Proteins differing between horse superficial digital flexor and common digital extensor tendons

This comparison sets the energy-storing superficial digital flexor tendon against the low-load common digital extensor tendon, in the same young and old horses. The two tendons differ in mechanical demand and injury risk: the superficial flexor is often injured, the extensor rarely.

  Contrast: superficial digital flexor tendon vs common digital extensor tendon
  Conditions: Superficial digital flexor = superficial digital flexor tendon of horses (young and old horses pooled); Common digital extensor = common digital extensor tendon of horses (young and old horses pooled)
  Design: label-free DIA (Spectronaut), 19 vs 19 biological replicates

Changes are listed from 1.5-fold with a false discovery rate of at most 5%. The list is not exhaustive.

Of 4433 proteins compared, 196 were higher and 149 lower in “Superficial digital flexor” than in “Common digital extensor”.

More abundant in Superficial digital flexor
Symbol	Accession	Description	Fold change	Consistent replicates
ACAN	F7C3C6	Aggrecan	24-fold	19/19
HAPLN1	Q28381	Hyaluronan and proteoglycan link protein 1	16-fold	19/19
PLA2G2A	A0A9L0RFD9	Phospholipase A2	13-fold	7/7
THBS4	F7E0P3	Thrombospondin 4	12-fold	19/19
TNN	A0A3Q2HBM3	Tenascin N	8.8-fold	4/4
AQP3	F6TFP8	Aquaporin-3	7.9-fold	15/15
P02801	P02801	Metallothionein-1B	7.4-fold	18/18
PCOLCE2	A0A9L0S491	Procollagen C-endopeptidase enhancer 2	5.5-fold	19/19
BST1	A0A3Q2HQB5	ADP-ribosyl cyclase/cyclic ADP-ribose hydrolase	5.5-fold	16/16
S100A1	A0A9L0R819	Protein S100	5.3-fold	18/18
FN1	Q28377	Fibronectin	5-fold	19/19
EMILIN1	A0A9L0SFM0	Elastin microfibril interfacer 1	4.9-fold	19/19
CRP	F6PZG1	Pentraxin family member	4.5-fold	3/3
THSD4	A0A9L0TSH2	Thrombospondin type 1 domain containing 4	4.5-fold	5/5
HHIPL1	F6SQN2	HHIP like 1	4.4-fold	10/10
P02800	P02800	Metallothionein-1A	4.4-fold	6/6
CLU	Q29482	Clusterin	4.3-fold	19/19
HHIPL2	F6TAH8	HHIP like 2	4-fold	17/17
SLC1A4	A0A9L0T4X2	Amino acid transporter	3.9-fold	19/19
AQP1	F6WM25	Aquaporin-1	3.5-fold	19/19
CILP	F7C2J3	Cartilage intermediate layer protein	3.5-fold	19/19
TIMP3	Q9TUL9	Metalloproteinase inhibitor 3	3.5-fold	17/18
TM4SF1	F7A891	Transmembrane 4 L six family member 1	3.3-fold	19/19
HTRA1	A0A3Q2H9Q8	HtrA serine peptidase 1	3.3-fold	19/19
MFGE8	F7B0S3	Milk fat globule EGF and factor V/VIII domain containing	3.2-fold	19/19
EDIL3	F6VKK6	EGF like repeats and discoidin domains 3	3.2-fold	18/18
CDO1	F6S9X1	Cysteine dioxygenase	3.1-fold	15/17
WNT11	A0A9L0SLT7	Protein Wnt	3.1-fold	9/10
LOC100068926	F6RF57	Globin B1	3-fold	16/17
AEBP1	F7C2Y5	AE binding protein 1	3-fold	19/19
THBS1	F6YR34	Thrombospondin 1	3-fold	18/19
MAPRE3	F6YL75	Microtubule associated protein RP/EB family member 3	2.9-fold	15/15
TMEM50A	F6YUA2	Transmembrane protein 50A	2.9-fold	2/2
CTSV	F7BPX8	Cathepsin V	2.8-fold	19/19
BCAT1	A0A9L0RFD1	Branched-chain-amino-acid aminotransferase	2.7-fold	17/17
LECT2	A0A3Q2HHG3	Leukocyte cell derived chemotaxin 2	2.7-fold	14/14
LAMA2	F6R9F5	Laminin subunit alpha 2	2.7-fold	16/17
VTN	F6V881	Vitronectin	2.7-fold	18/19
FBLN2	F6YCN2	Fibulin 2	2.7-fold	19/19
H1-1	F6W8C3	H1.1 linker histone, cluster member	2.6-fold	12/12
MPZ	Q6WEB5	Myelin protein P0	2.6-fold	11/13
MMP19	A0A9L0TG68	Matrix metallopeptidase 19	2.6-fold	9/9
H2BC15	A0A9L0QXG3	Histone H2B	2.6-fold	17/19
SPP2	F7DIX7	Secreted phosphoprotein 24	2.5-fold	17/17
LOC100060815	A0A5F5PIA9	Sushi domain-containing protein	2.5-fold	10/13
MFRP	F6RR40	Membrane frizzled-related protein	2.4-fold	18/19
CRYAB	F6SYI2	Alpha-crystallin B chain	2.4-fold	19/19
CD99	A0A3Q2H7B1	CD99 molecule (Xg blood group)	2.4-fold	17/17
FAM171B	A0A5F5PGU3	Family with sequence similarity 171 member B	2.4-fold	19/19
HSD11B1	A0A9L0T8P6	11-beta-hydroxysteroid dehydrogenase 1	2.3-fold	9/9
VCAN	A0A5F5Q0F6	Versican	2.3-fold	19/19
RARRES2	F7C5F1	Retinoic acid receptor responder protein 2	2.3-fold	10/11
PLXDC2	F6QFQ3	Plexin domain containing 2	2.3-fold	17/19
VIT	F6QP96	Vitrin	2.3-fold	19/19
SLC1A5	F7AIP7	Amino acid transporter	2.3-fold	16/16
F9	F6RFT9	Coagulation factor IX	2.3-fold	17/18
ITGB5	A0A3Q2IDN7	Integrin beta	2.2-fold	19/19
FGF2	F7C680	Fibroblast growth factor	2.2-fold	17/17
ITIH2	F7DAF6	Inter-alpha-trypsin inhibitor heavy chain 2	2.2-fold	18/19
PTX3	A0A3Q2LN10	Pentraxin 3	2.2-fold	18/19
CHDH	A0A9L0TMQ5	Choline dehydrogenase	2.2-fold	3/3
EPDR1	F6QBJ2	Mammalian ependymin-related protein 1	2.2-fold	8/9
CRELD2	H9H012	protein disulfide-isomerase	2.2-fold	9/9
ADSS1	A0A3Q2GSI4	Adenylosuccinate synthetase isozyme 1	2.2-fold	18/19
INMT	A0A9L0S862	Indolethylamine N-methyltransferase	2.1-fold	6/6
SH3GL2	A0A9L0RTR8	SH3 domain containing GRB2 like 2, endophilin A1	2.1-fold	19/19
LOC100050599	F6Q064	Microtubule associated protein RP/EB family member 3	2.1-fold	19/19
GALE	F6SUZ2	UDP-glucose 4-epimerase	2.1-fold	17/17
SLC39A14	A0A3Q2H807	Metal cation symporter ZIP14	2.1-fold	15/16
LYZ	F7CU94	lysozyme	2.1-fold	18/19
H2BC21	A0A3Q2ID58	Histone H2B	2.1-fold	17/19
CHAD	A0A9L0TS53	Chondroadherin	2.1-fold	14/17
TNFAIP8L3	F6QWM5	TNF alpha induced protein 8 like 3	2.1-fold	12/12
NPNT	A0A5F5PK41	Nephronectin	2-fold	4/5
H3-3A	A0A9R1SHG0	Histone H3	2-fold	16/19
SOD2	A0A9L0S7T2	Superoxide dismutase	2-fold	19/19
SEMA3C	A0A9L0RCX2	Semaphorin-3C	2-fold	15/17
PTGR1	A0A9L0S2F1	Prostaglandin reductase 1	2-fold	18/19
SRPX2	A0A9L0SQ46	Sushi repeat-containing protein SRPX2	2-fold	19/19
MAMDC2	F6WBC8	MAM domain containing 2	2-fold	18/19
H1-2	A0A9L0RHQ8	H1.2 linker histone, cluster member	2-fold	16/19
BGN	O46403	Biglycan	2-fold	19/19
LOC100630171	F6RLX6	C-C motif chemokine	2-fold	6/6
H1-10	F6X1A3	H1.10 linker histone	2-fold	14/19
CD58	A0A9L0THG8	Ig-like domain-containing protein	2-fold	18/19
TM2D3	F6ZK40	TM2 domain-containing protein 3	1.9-fold	10/10
RGCC	A0A9L0T3C2	Regulator of cell cycle	1.9-fold	3/3
ITGA10	A0A3Q2H7P4	Integrin subunit alpha 10	1.9-fold	5/7
SAFB2	A0A3Q2HM27	Scaffold attachment factor B2	1.9-fold	19/19
SIDT2	F6Y6L2	SID1 transmembrane family member 2	1.9-fold	7/7
CHST14	A0A9L0RP34	Carbohydrate sulfotransferase	1.9-fold	4/4
FAM185A	A0A9L0SYA9	Family with sequence similarity 185 member A	1.9-fold	19/19
SEPTIN5	A0A9L0SGH6	Septin-5	1.9-fold	18/19
CD36	A0A3Q2HEK3	Platelet glycoprotein 4	1.9-fold	17/18
ITIH1	A0A9L0S1S1	Inter-alpha-trypsin inhibitor heavy chain H1	1.8-fold	17/19
SRSF4	F6QYC5	Serine and arginine rich splicing factor 4	1.8-fold	17/18
HP1BP3	A0A9L0SJG6	Heterochromatin protein 1-binding protein 3	1.8-fold	16/19
TIMP2	F7BEE7	Metalloproteinase inhibitor 2	1.8-fold	18/19
COL15A1	F6Q947	Collagen type XV alpha 1 chain	1.8-fold	17/19
CAPS	A0A9L0RI54	EF-hand domain-containing protein	1.8-fold	4/4
CSPG4	F6T201	Chondroitin sulfate proteoglycan 4	1.8-fold	19/19
MRPS36	A0A9L0RGB4	Mitochondrial ribosomal protein S36	1.8-fold	13/13
CFI	A0A9L0RE17	Complement factor I	1.8-fold	16/19
ATL1	A0A9L0S3V5	Atlastin-1	1.7-fold	12/12
LOX	A0A3Q2H482	Lysyl oxidase homolog	1.7-fold	16/19
S100A6	O77691	Protein S100-A6	1.7-fold	17/19
ITM2B	A0A9L0S909	Integral membrane protein 2	1.7-fold	14/17
ADAMTSL4	A0A9L0T191	ADAMTS like 4	1.7-fold	19/19
ZC3H18	F7BE01	Zinc finger CCCH-type containing 18	1.7-fold	12/12
SP3	F6ZZ14	Sp3 transcription factor	1.7-fold	17/17
C2	A0A3Q2IDE0	Complement C2	1.7-fold	17/19
SH3BGRL3	A0A9L0S747	SH3 domain-binding glutamic acid-rich-like protein 3	1.7-fold	18/19
LNPK	F6WGZ3	Endoplasmic reticulum junction formation protein lunapark	1.7-fold	19/19
CBFB	A0A9L0TSZ6	Core-binding factor subunit beta	1.7-fold	17/17
ENPEP	F6XRR6	Aminopeptidase	1.7-fold	10/10
CD200	A0A9L0S0R3	CD200 molecule	1.7-fold	17/18
GGH	A0A9L0RJD6	folate gamma-glutamyl hydrolase	1.7-fold	15/15
FBXO7	F6X992	F-box protein 7	1.7-fold	12/15
MXRA5	F6PJV0	Matrix remodeling associated 5	1.7-fold	16/19
COMP	F6U3D3	Cartilage oligomeric matrix protein	1.7-fold	18/19
LOC111772300	A0A3Q2HZU7	Acidic leucine-rich nuclear phosphoprotein 32 family member	1.7-fold	18/19
A0A5F5PKI8	A0A5F5PKI8	Large ribosomal subunit protein uL23 N-terminal domain-containing protein	1.7-fold	16/19
NID2	F6VYL1	Nidogen 2	1.7-fold	18/19
CIRBP	A0A3Q2HDW9	Cold-inducible RNA-binding protein	1.7-fold	17/19
NACA	F7DRP9	NAC-A/B domain-containing protein	1.7-fold	18/19
SEPTIN6	A0A9L0TUC0	Septin	1.7-fold	19/19
PFDN1	A0A9L0SHS8	Prefoldin subunit 1	1.7-fold	18/19
NRP2	F6RB67	Neuropilin	1.7-fold	15/15
LUC7L2	A0A9L0SMJ8	LUC7 like 2, pre-mRNA splicing factor	1.7-fold	18/19
ARSA	F7CJW5	Arylsulfatase A	1.7-fold	19/19
CAT	A0A3Q2I6E8	Catalase	1.7-fold	18/19
CLDND1	A0A9L0SMY3	Claudin domain containing 1	1.7-fold	11/12
CFH	F7E3H8	Sushi domain-containing protein	1.7-fold	16/19
MECP2	A0A9L0S4P2	Methyl-CpG-binding protein 2	1.6-fold	16/19
SRSF5	A0A3Q2LA32	Serine and arginine rich splicing factor 5	1.6-fold	16/19
GOLGA7	A0A9L0RPR6	Golgin subfamily A member 7	1.6-fold	13/15
SRI	A0A3Q2IEQ4	Sorcin	1.6-fold	17/19
GOLIM4	F6YLI8	Golgi integral membrane protein 4	1.6-fold	17/18
LOC100057176	A0A3Q2HHC7	Sushi domain-containing protein	1.6-fold	19/19
LAMP1	A0A9L0TAL9	Lysosomal associated membrane protein 1	1.6-fold	17/19
SAFB	F6ZF77	Scaffold attachment factor B	1.6-fold	16/16
PFDN5	A0A3Q2I677	Prefoldin subunit 5	1.6-fold	17/17
PLBD1	A0A9L0S1D6	Phospholipase B-like	1.6-fold	13/14
LOC100054260	F6ZTL0	Sodium/nucleoside cotransporter	1.6-fold	18/19
NUMA1	A0A9L0S6T0	Nuclear mitotic apparatus protein 1	1.6-fold	18/19
ERH	A0A9L0TQ11	Enhancer of rudimentary homolog	1.6-fold	16/18
BCL2	A0A9L0SK61	Apoptosis regulator Bcl-2	1.6-fold	15/17
LUM	F6SKT2	Lumican	1.6-fold	16/19
ANP32A	A0A9L0SB15	Acidic leucine-rich nuclear phosphoprotein 32 family member	1.6-fold	19/19
LMBRD1	A0A3Q2H673	Lysosomal cobalamin transport escort protein LMBD1	1.6-fold	13/13
MDC1	A0A9L0SYF0	Mediator of DNA damage checkpoint protein 1	1.6-fold	16/18
HMGB2	F6R5B2	High mobility group protein B2	1.6-fold	19/19
FTH1	Q8MIP0	Ferritin heavy chain	1.6-fold	15/19
FOLR2	F7A0H6	Folate receptor beta	1.6-fold	19/19
SDC2	F6U5M0	Syndecan	1.6-fold	18/18
A0A9L0RSJ9	A0A9L0RSJ9	Histone H4	1.6-fold	14/19
LOC111770931	A0A3Q2HLX2	Acid ceramidase	1.6-fold	18/19
TSPAN6	A0A5F5Q142	Tetraspanin	1.6-fold	18/19
PPP4R2	F7D7V5	Protein phosphatase 4 regulatory subunit 2	1.6-fold	4/4
SDCBP	F7CW51	Syndecan binding protein	1.6-fold	18/19
PNN	A0A3Q2I003	Pinin	1.6-fold	15/17
ALDH3A1	A0A9L0RRF2	Aldehyde dehydrogenase	1.6-fold	9/9
PDCD6	A0A9L0RZ59	Programmed cell death 6	1.6-fold	18/19
HMGN1	A0A9L0S4V0	High mobility group nucleosome binding domain 1	1.6-fold	13/16
CHMP6	F6SFH9	Charged multivesicular body protein 6	1.6-fold	18/18
FBLN7	F6WD07	Fibulin 7	1.6-fold	12/15
CSF1	F6SXC4	Colony stimulating factor 1	1.6-fold	10/14
ITIH3	F7AE68	Inter-alpha-trypsin inhibitor heavy chain H3	1.6-fold	17/19
A0A3Q2GT62	A0A3Q2GT62	Histone H2A	1.6-fold	18/19
S100A13	F6YZ13	S100 calcium binding protein A13	1.6-fold	17/19
ANKH	A0A3Q2HLR9	ANKH inorganic pyrophosphate transport regulator	1.6-fold	8/9
PFDN6	A0A9L0TDT4	Prefoldin subunit 6	1.6-fold	18/19
HSPA2	A0A3Q2HZW1	Heat shock-related 70 kDa protein 2	1.6-fold	18/19
ENPP4	F6RYF9	bis(5'-adenosyl)-triphosphatase	1.6-fold	15/17
SLC2A1	A0A9L0SP20	Solute carrier family 2 member 1	1.6-fold	11/13
CYB5R3	A0A9L0SKQ3	NADH-cytochrome b5 reductase	1.6-fold	19/19
TSPAN8	H9H043	Tetraspanin	1.6-fold	14/18
LUC7L3	A0A9L0RZM7	LUC7 like 3 pre-mRNA splicing factor	1.6-fold	14/14
SPON2	A0A3Q2I9Y5	Spondin 2	1.5-fold	17/19
SLC29A1	A0A3Q2HRQ8	Solute carrier family 29 member 1	1.5-fold	18/19
SERINC1	A0A3Q2HJC4	Serine incorporator 1	1.5-fold	5/5
CMKLR1	A0A9L0TNB6	Chemerin-like receptor 1	1.5-fold	8/10
CTSB	A0A3Q2LB56	Cathepsin B	1.5-fold	17/19
SORT1	F6VZ05	Sortilin 1	1.5-fold	14/14
MACROH2A1	A0A3Q2HWE7	MacroH2A.1 histone	1.5-fold	15/19
RTN1	A0A9L0THI0	Reticulon	1.5-fold	8/9
GNG10	F6S769	Guanine nucleotide-binding protein subunit gamma	1.5-fold	7/8
PROCR	F6WIE7	Protein C receptor	1.5-fold	17/18
ITGA1	A0A3Q2HMM5	Integrin subunit alpha 1	1.5-fold	16/19
RPS2	A0A5F5Q172	Small ribosomal subunit protein uS5	1.5-fold	16/19
RCN2	A0A3Q2HWB7	Reticulocalbin 2	1.5-fold	16/19
FTL	P02791	Ferritin light chain	1.5-fold	15/19
SRRM2	A0A5F5PZI8	Serine/arginine repetitive matrix 2	1.5-fold	14/16
FKBP5	F7BHG1	peptidylprolyl isomerase	1.5-fold	18/19
PLIN3	A0A9L0SRM1	Perilipin 3	1.5-fold	18/19
IFI30	F7BN14	IFI30 lysosomal thiol reductase	1.5-fold	17/19

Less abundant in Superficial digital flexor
Gene name	Accession	Protein name	Fold change	Consistent replicates
TNMD	Q95M14	Tenomodulin	23-fold	19/19
KERA	A0A9L0S694	Keratocan	23-fold	19/19
CTHRC1	A0A9L0RUN0	Collagen triple helix repeat containing 1	8.3-fold	4/4
NSUN5	F6T629	NOP2/Sun RNA methyltransferase 5	6.7-fold	2/2
ANGPTL7	F7DQI1	Angiopoietin like 7	5.4-fold	19/19
NBN	A0A9L0T662	Nibrin	4.4-fold	3/3
OLFML1	F6QLR9	Olfactomedin like 1	4.1-fold	19/19
SPNS1	A0A9L0SXK4	Protein spinster homolog 1	3.8-fold	4/4
COL11A2	A0A9L0SVZ6	Collagen type XI alpha 2 chain	3.7-fold	5/5
C1QTNF3	A0A3Q2I128	C1q and TNF related 3	3.5-fold	18/18
FMOD	A0A9L0QXV6	Fibromodulin	3.4-fold	19/19
COL1A2	F6RTI8	Collagen alpha-2(I) chain	3.4-fold	18/19
ANGPTL5	F6TIT9	Angiopoietin like 5	3.3-fold	8/8
SMOC2	A0A9L0SNT1	SPARC related modular calcium binding 2	3.2-fold	16/16
TARS2	F7CP98	threonine--tRNA ligase	3.2-fold	14/14
RET	A0A3Q2I505	Ret proto-onco	3.2-fold	6/6
THBS2	A0A9L0R910	Thrombospondin 2	2.9-fold	18/19
USE1	A0A3Q2HL17	Vesicle transport protein USE1	2.9-fold	4/4
XAB2	A0A3Q2LME0	XPA binding protein 2	2.8-fold	2/2
COL1A1	A0A9L0RB71	Collagen type I alpha 1 chain	2.7-fold	18/19
MFAP4	A0A3Q2HNH0	Microfibril associated protein 4	2.7-fold	17/19
OLFML3	A0A5F5PWX1	Olfactomedin like 3	2.6-fold	19/19
ARGLU1	F6QJW2	Arginine and glutamate rich 1	2.6-fold	9/10
COL12A1	A0A3Q2HPX3	Collagen type XII alpha 1 chain	2.6-fold	17/19
LRRC15	F6SX57	Leucine rich repeat containing 15	2.6-fold	15/16
GAS2	A0A3Q2H4D9	Growth arrest specific 2	2.5-fold	13/14
ARF1	A0A9L0T161	ADP-ribosylation factor 1	2.5-fold	9/11
EFEMP1	F6PVG3	EGF containing fibulin extracellular matrix protein 1	2.5-fold	19/19
SLIT2	A0A3Q2LL09	Slit guidance ligand 2	2.3-fold	6/6
COL4A4	A0A5F5PGL5	Collagen type IV alpha 4 chain	2.3-fold	2/2
CLIC5	A0A3Q2I8W6	Chloride intracellular channel protein	2.3-fold	10/10
IL33	A0A5F5PWL7	Interleukin-33	2.3-fold	12/12
UFSP2	A0A9L0RY78	Ufm1-specific protease 2	2.3-fold	8/8
ASPN	A0A9L0SRJ6	Asporin	2.2-fold	19/19
PDLIM2	A0A9L0RGY6	PDZ and LIM domain protein 2	2.2-fold	2/2
LOC100050992	A0A3Q2HQV6	Carboxylic ester hydrolase	2.2-fold	12/13
P3H3	F6XFR0	Prolyl 3-hydroxylase 3	2.2-fold	4/4
A0A9L0T8X5	A0A9L0T8X5	Small ribosomal subunit protein uS14	2.1-fold	15/17
ADAM15	A0A5F5PT72	ADAM metallopeptidase domain 15	2-fold	11/12
LOC100070528	A0A452GEP5	NADP-dependent oxidoreductase domain-containing protein	2-fold	8/10
DCN	O46542	Decorin	2-fold	17/19
DSC3	A0A9L0T782	Desmocollin 3	2-fold	6/7
ECM2	A0A9L0T2T3	Extracellular matrix protein 2	2-fold	17/17
TNXB	A0A9L0RCA7	Tenascin XB	2-fold	18/19
CASP14	A0A9L0SSA5	Caspase 14	2-fold	14/14
DCLK1	A0A3Q2IDI2	non-specific serine/threonine protein kinase	2-fold	19/19
DXO	A0A9L0T087	Decapping nuclease	1.9-fold	11/12
FBLN5	A0A3Q2HNH8	Fibulin 5	1.9-fold	19/19
EPHA2	A0A9L0T4B9	receptor protein-tyrosine kinase	1.9-fold	7/7
ACE	F6ZSR4	Angiotensin-converting enzyme	1.9-fold	13/13
FYN	F6T9G2	Tyrosine-protein kinase	1.9-fold	8/8
SLC2A3	A0A3Q2HM94	Solute carrier family 2, facilitated glucose transporter member 3	1.9-fold	6/6
GPX7	F6TY38	Glutathione peroxidase	1.9-fold	15/16
F13A1	F6UZI2	Coagulation factor XIII A chain	1.9-fold	18/19
ADGRA2	F7DKF8	Adhesion G protein-coupled receptor A2	1.9-fold	12/13
MMP3	Q28397	Stromelysin-1	1.9-fold	16/19
H9GZT5	H9GZT5	Ig-like domain-containing protein	1.9-fold	17/19
PCSK1N	A0A3Q2HJY4	Proprotein convertase subtilisin/kexin type 1 inhibitor	1.9-fold	10/12
WDR45B	F7C0J4	WD repeat domain phosphoinositide-interacting protein 3	1.9-fold	7/7
TXNDC15	A0A9L0RTW1	Thioredoxin domain containing 15	1.9-fold	9/9
GSN	A0A9L0TSS0	Gelsolin	1.8-fold	19/19
PI16	F6QXQ3	Peptidase inhibitor 16	1.8-fold	17/19
IGSF8	A0A3Q2H5U7	Immunoglobulin superfamily member 8	1.8-fold	5/5
RGS3	A0A3Q2KWB2	Regulator of G protein signaling 3	1.8-fold	12/13
LHPP	A0A9L0RV85	Phospholysine phosphohistidine inorganic pyrophosphate phosphatase	1.8-fold	10/10
RAB27B	A0A9L0RNJ4	small monomeric GTPase	1.8-fold	17/19
OMD	F6ZRQ3	Osteomodulin	1.8-fold	17/19
SRC	A0A9L0SK72	Tyrosine-protein kinase	1.7-fold	8/9
CRABP2	A0A9L0SCB7	Cellular retinoic acid-binding protein 2	1.7-fold	18/19
TMSB4	P62327	Thymosin beta-4	1.7-fold	16/19
ENO3	A0A9L0RNW0	Beta-enolase	1.7-fold	13/14
SERPINH1	F6PWV8	Serpin H1	1.7-fold	16/19
UBR1	A0A9L0R545	E3 ubiquitin-protein ligase	1.7-fold	5/5
LOC100064952	F7BCP3	Dol-P-Glc:Glc(2)Man(9)GlcNAc(2)-PP-Dol alpha-1,2-glucosyltransferase	1.7-fold	10/12
ICOSLG	A0A9L0TUF8	Ig-like domain-containing protein	1.7-fold	16/17
EFNB1	F6RPT6	Ephrin-B1	1.7-fold	7/7
CPXM2	A0A9L0TDV3	Carboxypeptidase X, M14 family member 2	1.7-fold	17/19
LRRC32	A0A9L0SQ85	Leucine rich repeat containing 32	1.7-fold	6/6
COMT	A0A5F5PGW8	catechol O-methyltransferase	1.7-fold	15/18
CDR2L	A0A9L0TGP5	Cerebellar deration related protein 2 like	1.7-fold	7/7
CYFIP2	A0A3Q2L5Q4	Cytoplasmic FMR1-interacting protein	1.7-fold	13/15
FAM210B	A0A9L0RNY0	Family with sequence similarity 210 member B	1.7-fold	4/5
COL14A1	A0A9L0RD15	Collagen type XIV alpha 1 chain	1.7-fold	16/19
SFXN2	A0A9L0R0T8	Sidoreflexin	1.7-fold	6/7
GPHN	A0A3Q2HFK2	Gephyrin	1.7-fold	16/16
DMD	A0A9L0RJK9	Dystrophin	1.7-fold	5/5
LOC102148009	A0A5F5PYB0	Sulfotransferase	1.7-fold	17/19
RRAD	A0A9L0RA78	RRAD, Ras related glycolysis inhibitor and calcium channel regulator	1.7-fold	13/13
ATP13A1	A0A9L0RVN2	Endoplasmic reticulum transmembrane helix translocase	1.7-fold	13/13
UCHL1	Q9GM50	Ubiquitin carboxyl-terminal hydrolase isozyme L1	1.7-fold	18/19
POSTN	F6Y0G5	Periostin	1.6-fold	14/19
CRLF3	F7E2C7	Cytokine receptor like factor 3	1.6-fold	5/7
MAN2C1	F6YTG8	alpha-mannosidase	1.6-fold	6/8
CSRP3	F6V0P8	Cysteine and glycine rich protein 3	1.6-fold	9/10
NUDT4	F7A2L7	diphosphoinositol-polyphosphate diphosphatase	1.6-fold	18/19
CSRP1	A0A9L0SM87	Cysteine and glycine-rich protein 1	1.6-fold	18/19
CPSF1	F6U1U0	Cleavage and polyadenylation specific factor 1	1.6-fold	10/10
P38029	P38029	Alpha-1-antiproteinase 2	1.6-fold	15/19
MFF	F6SLK8	Mitochondrial fission factor	1.6-fold	7/7
SERPINF2	A0A9L0TER8	Serpin family F member 2	1.6-fold	17/19
HFE	A0A5F5PR29	Homeostatic iron regulator	1.6-fold	8/8
AGA	A0A5F5PLI4	Aspartylglucosaminidase	1.6-fold	14/19
FUT11	A0A9L0R5R8	Alpha-(1,3)-fucosyltransferase	1.6-fold	4/4
UNC119	F7BEJ2	Unc-119 lipid binding chaperone	1.6-fold	9/9
SCYL1	A0A3Q2I2R7	N-terminal kinase-like protein	1.6-fold	5/5
ALB	A0A3Q2I2E9	Albumin	1.6-fold	17/19
EXOSC8	A0A9L0TE21	Ribosomal RNA-processing protein 43	1.6-fold	15/15
LOC100050685	A0A9L0SFT5	Carboxylic ester hydrolase	1.6-fold	16/19
EIF4E2	A0A9L0RKY6	Eukaryotic translation initiation factor 4E family member 2	1.6-fold	11/12
UAP1L1	A0A3Q2GW03	UDP-N-acetylglucosamine pyrophosphorylase 1 like 1	1.6-fold	19/19
A0A3Q2H7D5	A0A3Q2H7D5	Nudix hydrolase domain-containing protein	1.6-fold	15/17
DOCK6	F6VQC0	Dedicator of cytokinesis 6	1.6-fold	5/5
SPON1	F6TRQ6	Spondin-1	1.6-fold	6/7
CSTA	F6YCC0	Cystatin A	1.6-fold	8/10
PRG4	F6VTD3	SMB domain-containing protein	1.6-fold	15/19
BTD	A0A9L0SSE8	Biotinidase	1.6-fold	15/17
PLCB4	A0A5F5PP52	1-phosphatidylinositol 4,5-bisphosphate phosphodiesterase	1.6-fold	7/8
CYP2C111	F6ZZV6	Cytochrome P450 family 2 subfamily C member 111	1.6-fold	14/15
DSC1	A0A9L0R9K9	Desmocollin 1	1.6-fold	6/8
UBLCP1	A0A9L0R8C1	Ubiquitin-like domain-containing CTD phosphatase 1	1.6-fold	17/17
PPIF	A0A9L0R960	Peptidyl-prolyl cis-trans isomerase	1.6-fold	11/14
MTA2	F6PQI8	Metastasis associated 1 family member 2	1.6-fold	6/6
COLGALT1	F6UJY8	procollagen galactosyltransferase	1.6-fold	9/10
EPHB3	A0A9L0RFX0	Ephrin type-B receptor 3	1.6-fold	11/13
P3H4	A0A3Q2HS25	Prolyl 3-hydroxylase family member 4 (inactive)	1.6-fold	6/6
F11R	F7B6C3	Junctional adhesion molecule A	1.6-fold	17/19
LPXN	A0A9L0TNY0	Leupaxin	1.6-fold	5/5
TP53I11	A0A9L0SZS6	Tumor protein p53-inducible protein 11	1.6-fold	6/6
GATD1	A0A9L0TLA7	Glutamine amidotransferase-like class 1 domain-containing protein 1	1.6-fold	18/19
WFS1	A0A3Q2HBK3	Wolframin ER transmembrane glycoprotein	1.6-fold	7/7
SH3PXD2B	A0A9L0TJR0	SH3 and PX domains 2B	1.5-fold	12/14
SRPX	A0A3Q2IBR6	Sushi repeat containing protein X-linked	1.5-fold	16/19
MGAM	A0A3Q2LDB5	Maltase-glucoamylase	1.5-fold	17/19
FAH	A0A9L0TTK0	Fumarylacetoacetase	1.5-fold	18/19
AFAP1	A0A9L0T7F3	Actin filament associated protein 1	1.5-fold	7/8
ARL15	A0A9L0SE54	ADP ribosylation factor like GTPase 15	1.5-fold	12/15
ARFIP1	A0A9L0SPK4	ADP ribosylation factor interacting protein 1	1.5-fold	17/19
SPP1	F7AYC1	Secreted phosphoprotein 1	1.5-fold	13/15
A0A9L0TVP2	A0A9L0TVP2	Proteasome activator complex subunit 3	1.5-fold	8/8
SERPINF1	F7BKE1	Serpin family F member 1	1.5-fold	17/19
RHOT1	A0A3Q2GSV3	Ras homolog family member T1	1.5-fold	15/17
TMED1	F6YEA3	Transmembrane emp24 domain-containing protein 1	1.5-fold	8/9
KCNAB2	A0A5F5Q0X0	Voltage-gated potassium channel subunit beta-1	1.5-fold	13/14
ERG	A0A3Q2H4T3	ETS transcription factor ERG	1.5-fold	7/8
SEC24D	F7A9B0	SEC24 homolog D, COPII coat complex component	1.5-fold	18/18
UBA7	F7CFS8	Ubiquitin like modifier activating enzyme 7	1.5-fold	4/4
PKN1	A0A3Q2IB27	protein kinase C	1.5-fold	16/16
FAP	A0A3Q2HB68	Fibroblast activation protein alpha	1.5-fold	13/14
UGDH	A0A9L0TG41	UDP-glucose 6-dehydrogenase	1.5-fold	19/19

The superficial flexor has more aggrecan, link protein, thrombospondin-4, PLA2G2A and metallothioneins. The extensor has more tenomodulin, keratocan, CTHRC1 and type I and XII collagen chains. The deep digital flexor tendon partly shares the flexor pattern, and blood proteins such as CRP and a globin also appear among the higher rows.